## AARS2 (Alanine--tRNA ligase) in Bos taurus

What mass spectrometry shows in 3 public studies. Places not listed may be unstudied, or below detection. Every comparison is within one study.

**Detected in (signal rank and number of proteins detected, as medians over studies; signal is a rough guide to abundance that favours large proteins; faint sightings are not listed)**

kidney	no. 1800 of 5200 (1 study)
arcuate nucleus	no. 2800 of 4300 (1 study)

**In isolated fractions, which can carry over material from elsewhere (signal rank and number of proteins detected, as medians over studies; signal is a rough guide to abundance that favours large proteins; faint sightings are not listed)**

heart, mitochondria	no. 940 of 3500 (1 study)